Title: Apis mellifera LOC409091 – Neurotrimin [A0A7M7R6X2]

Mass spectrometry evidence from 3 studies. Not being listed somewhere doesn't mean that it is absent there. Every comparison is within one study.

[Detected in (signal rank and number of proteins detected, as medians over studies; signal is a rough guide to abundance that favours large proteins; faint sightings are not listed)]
- venom — #130 of 450 (1 study)
- sperm — #1300 of 3400 (1 study)
- whole body — #970 of 1700 (1 study)